Chlamydomonas reinhardtii CHLRE_06g265100v5 ABC transporter domain-containing protein

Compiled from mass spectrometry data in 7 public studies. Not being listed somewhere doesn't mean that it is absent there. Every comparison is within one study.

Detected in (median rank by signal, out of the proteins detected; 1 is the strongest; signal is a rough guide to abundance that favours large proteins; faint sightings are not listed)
- cultured cells — no. 2400 of 5300 (5 studies, 490 to 3500)

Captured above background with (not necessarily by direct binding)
- HA-tagged uL5 pull-down (chloramphenicol) vs untagged control pull-down [anti-HA pull-downs from Chlamydomonas reinhardtii cells]: 20x (n=3)
- HA-tagged uS3 pull-down (chloramphenicol) vs wild-type untagged control pull-down [anti-HA pull-downs from Chlamydomonas reinhardtii cells]: quantified only in uS3 chloramphenicol (n=3)
- uL5c-HA pull-down vs untagged control, both after 15 min at 40 °C [anti-HA pull-downs of plastid ribosomes (uL5c-HA) from Chlamydomonas reinhardtii CC-1690 cells vs anti-HA pull-downs from Chlamydomonas reinhardtii CC-1690 cells without HA-tagged protein]: quantified only in L5-HA 15 min heat (n=3)
- uL5c-HA pull-down vs untagged control, both after 180 min at 40 °C [anti-HA pull-downs of plastid ribosomes (uL5c-HA) from Chlamydomonas reinhardtii CC-1690 cells vs anti-HA pull-downs from Chlamydomonas reinhardtii CC-1690 cells without HA-tagged protein]: quantified only in L5-HA 180 min heat (n=3)